## zapA – Cell division protein ZapA in Pseudomonas aeruginosa [Q9HTW3]

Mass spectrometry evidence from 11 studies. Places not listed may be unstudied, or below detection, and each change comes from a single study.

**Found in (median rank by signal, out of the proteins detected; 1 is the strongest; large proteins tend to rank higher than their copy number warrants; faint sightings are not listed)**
  cultured cells — rank 1400 of 3100 (8 studies, middle half 1200 to 1900)
  cultured cells (Pseudomonas aeruginosa with Pseudomonas phage phiKZ) — rank 1900 of 3300 (1 study)
  cultured cells (Pseudomonas aeruginosa with Pseudomonas phage WCHPA-P1) — rank 2200 of 3400 (1 study)

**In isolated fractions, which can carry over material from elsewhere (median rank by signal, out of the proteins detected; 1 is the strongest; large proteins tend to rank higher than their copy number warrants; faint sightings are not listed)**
  cultured cells, extracellular vesicles — rank 520 of 1800 (1 study)
  cultured cells, membranes — rank 910 of 3600 (1 study)

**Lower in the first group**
  Pseudomonas aeruginosa clinical isolate LESB58 grown in cation-adjusted Mueller-Hinton broth | hydrogen peroxide (2 h) vs untreated 2 h control | 1.5× (n=4)
  Pseudomonas aeruginosa cultured in LB medium to early stationary phase | oxaborole-resistant mutant 5 vs wild type | 2.2× (n=4)
  Pseudomonas aeruginosa cultured in LB medium to early stationary phase | oxaborole-resistant mutant 7 vs wild type | 2.2× (n=4)
  Pseudomonas aeruginosa cultured in LB medium to early stationary phase | oxaborole-resistant mutant 10 vs wild type | 3× (n=4)
  Pseudomonas aeruginosa cultured in LB medium to early stationary phase | oxaborole-resistant mutant 11 vs wild type | 2.7× (n=4)